== Proximity labelling at the C-terminal end of VPS13L1 in synchronized Plasmodium falciparum schizonts ==

VPS13L1 is a bridge-like lipid transfer protein that spans from the ER to the nascent inner membrane complex, the membrane scaffold that forms beneath the surface of each daughter cell during schizogony. Parasites with an FKBP tag at the C-terminus of endogenous VPS13L1 also expressed the biotin ligase miniTurbo fused to FRB. Late-stage cultures were given biotin with or without rapalog, which recruits the ligase to the tag, and labelled proteins were captured on streptavidin.

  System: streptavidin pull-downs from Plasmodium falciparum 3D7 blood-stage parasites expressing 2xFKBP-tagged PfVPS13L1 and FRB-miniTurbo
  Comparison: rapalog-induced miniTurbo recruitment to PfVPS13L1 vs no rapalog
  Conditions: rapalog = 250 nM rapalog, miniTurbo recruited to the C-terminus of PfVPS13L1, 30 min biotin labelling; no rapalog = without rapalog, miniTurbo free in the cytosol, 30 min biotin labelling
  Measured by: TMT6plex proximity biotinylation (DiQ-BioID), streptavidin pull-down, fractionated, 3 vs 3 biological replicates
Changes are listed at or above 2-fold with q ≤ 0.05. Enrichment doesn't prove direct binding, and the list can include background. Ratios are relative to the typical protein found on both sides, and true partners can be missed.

Of 1596 proteins tested, 9 were enriched.

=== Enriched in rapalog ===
PF3D7_1346400 (VPS13 domain-containing protein, putative): 7.6x, 3/3 agree, q=0.001; PF3D7_1364000 (Swt1-like HEPN domain-containing protein): 6.3x, 3/3 agree, q=0.0006; PF3D7_0422200 (Erythrocyte membrane-associated antigen): 4.5x, 3/3 agree, q=0.002; PF3D7_0704100 (Basal complex transmembrane protein 2): 3.2x, 3/3 agree, q=0.005; PF3D7_1453700 (HSP90 co-chaperone p23): 3x, 3/3 agree, q=0.001; MyoA (Myosin-A): 2.6x, 3/3 agree, q=0.02; PF3D7_0915400 (Probable ATP-dependent 6-phosphofructokinase): 2.1x, 3/3 agree, q=0.01; PF3D7_0704400 (Phosphoinositide-binding protein, putative): 2x, 3/3 agree, q=0.004; PF3D7_0215400 (WD repeat-containing protein): 2x, 3/3 agree, q=0.01.

Next to the bait and a HEPN-domain protein, basal complex transmembrane protein 2 and myosin A are enriched; both belong to the inner membrane complex and its associated motor, which is where the C-terminal end of VPS13L1 is expected to sit. FKBP35, the parasite's own FKBP-domain protein, can bind rapalog and tether the ligase directly, so its top rank is a rapalog artefact.